Escherichia coli fbaA, Fructose-bisphosphate aldolase class 2

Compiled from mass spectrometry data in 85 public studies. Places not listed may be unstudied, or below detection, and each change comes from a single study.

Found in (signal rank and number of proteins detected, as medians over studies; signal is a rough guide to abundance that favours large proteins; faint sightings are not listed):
cultured cells (Escherichia coli with Eggerthella lenta): rank 27 of 1300 (1 study)
adhered cells: rank 27 of 1000 (1 study)
cultured cells (Escherichia coli with Piromyces finnis): rank 51 of 1600 (1 study)
biofilm: rank 72 of 2100 (2 studies, 52 to 93)
cultured cells (Escherichia coli with Escherichia phage hildybeyeler): rank 80 of 2400 (1 study)
cultured cells (Escherichia coli with Escherichia virus T7): rank 86 of 2700 (1 study)
cultured cells: rank 73 of 1600 (68 studies, middle half 47 to 96)
SNU-C5 cells (Homo sapiens with Escherichia coli): rank 3700 of 9100 (1 study)

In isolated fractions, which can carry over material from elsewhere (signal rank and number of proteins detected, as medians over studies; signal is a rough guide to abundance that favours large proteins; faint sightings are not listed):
culture medium (Escherichia phage lambda with Escherichia coli): rank 60 of 1500 (1 study)
cultured cells, Tris-soluble fraction: rank 46 of 830 (1 study)
cultured cells, 20S particles: rank 62 of 1100 (1 study)
cultured cells, biomineralized gold nanoparticles: rank 36 of 230 (1 study)
cultured cells, inclusion bodies: rank 91 of 1100 (1 study)
cultured cells, insoluble fraction: rank 110 of 1500 (4 studies, 42 to 180)
cultured cells, 30S ribosomal particles: rank 110 of 1000 (1 study)
cultured cells, ribosomes: rank 100 of 660 (1 study)
cultured cells, 40S particles: rank 150 of 1000 (1 study)
cultured cells, soluble fraction: rank 230 of 2100 (1 study)
cultured cells, 50S ribosomal particles: rank 150 of 860 (1 study)
cultured cells, OOPS interphase: rank 180 of 1100 (1 study)
cultured cells, protein aggregates: rank 330 of 2400 (1 study)
cultured cells, soluble high molecular weight fraction: rank 330 of 1800 (1 study)
cultured cells, membrane vesicles, gradient fraction 8: rank 560 of 2000 (1 study)

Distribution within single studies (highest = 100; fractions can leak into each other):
fractions of cultured cells: membrane vesicles, gradient fraction 8 100, membrane vesicles, gradient fraction 7 89, membrane vesicles 88, membranes 80, down to membrane vesicles, gradient fraction 3 44
fractions of cultured cells: Tris-soluble fraction 100, Tris/Triton X-100-soluble fraction 6

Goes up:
norvaline added vs no addition, editing-deficient IleRS [Escherichia coli K-12 cells]: 1.5x (n=4)
exponential phase vs lag phase [Escherichia coli K-12 DH5α cells grown in M9LB medium]: 1.4x (n=3)
exponential phase vs lag phase [OOPS interphase (protein-RNA adducts) from UV-cross-linked Escherichia coli K-12 DH5α cells grown in M9LB medium]: 1.5x (n=3)
RNase digestion vs no RNase [OOPS interphase (protein-RNA adducts) from UV-cross-linked Escherichia coli cells]: 2.1x (n=4)
stationary phase (22 h) vs exponential phase (3 h) [Escherichia coli BLR(DE3) cells grown in Luria Bertani broth]: 2.2x (n=5)
EPEC-0 infection (2 h) vs uninfected [human SNU-C5 colorectal cancer cells]: 9x (n=2)
EPEC-1 infection (2 h) vs uninfected [human SNU-C5 colorectal cancer cells]: 43x (n=2)
EPEC-2 infection (2 h) vs uninfected [human SNU-C5 colorectal cancer cells]: 40x (n=2)
EPEC-1 TirAA infection (2 h) vs uninfected [human SNU-C5 colorectal cancer cells]: 55x (n=2)

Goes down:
hfq deletion vs wild type [Escherichia coli K-12 MG1655 cells grown in Gutnick minimal medium and nitrogen-starved for 24 h]: 1.5x (n=3)
nitroxoline-resistant mutant M10 vs wild type [Escherichia coli ATCC 25922 grown to early stationary phase in Mueller-Hinton broth]: 1.9x (n=4)
mnmA deletion vs wild type [Escherichia coli BW25113 cells grown anaerobically in LB with nitrate]: 2x (n=3)

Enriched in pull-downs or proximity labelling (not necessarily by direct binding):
DXPS-ABP 1 adduct pull-down vs biotin control [pull-downs from Escherichia coli MG1655 lysate with immobilized DXPS-ABP 1 adducts]: 2.9x (n=3, technical repeats)

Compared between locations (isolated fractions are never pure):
Tris/Triton X-100-soluble fraction vs Tris-soluble fraction [Escherichia coli K-12 MG1655 cells grown in LB to early stationary phase]: 10x lower (n=3)
outer membrane vesicles vs parent whole bacteria [Escherichia coli cultured cells]: 40x lower (n=3)